## CENPK1137D_5006 – glycerol-1-phosphatase, Saccharomyces cerevisiae [N1P256]

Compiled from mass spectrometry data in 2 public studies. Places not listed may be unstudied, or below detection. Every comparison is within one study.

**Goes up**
• Saccharomyces cerevisiae CEN.PK113-11C cells grown in YP-galactose for 3 h | glucan-producing strain 29 vs non-producing strain 48A | 1.7x (n=4)

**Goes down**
• Saccharomyces cerevisiae yeast cells grown in YPD medium | 3D printed PLA matrix in static culture vs static culture without matrix | 1.7x (n=3)
• Saccharomyces cerevisiae yeast cells grown in YPD medium | shaking vs static culture | 3.2x (n=3)